# Escherichia coli nudB, Dihydroneopterin triphosphate diphosphatase [P0AFC0]

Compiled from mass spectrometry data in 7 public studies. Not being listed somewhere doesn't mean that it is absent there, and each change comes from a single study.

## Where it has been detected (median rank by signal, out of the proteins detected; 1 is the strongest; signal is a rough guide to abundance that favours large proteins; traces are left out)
- cultured cells — no. 1100 of 2200 (5 studies, 960 to 1400)
- biofilm — no. 1500 of 2400 (1 study)
- cultured cells (Escherichia coli with Escherichia virus T7) — no. 1700 of 2700 (1 study)

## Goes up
- Escherichia coli K-12 MG1655 cultures; lon E240K suppressor vs rnpA49 parent, both at 40 C: 1.3x (n=2)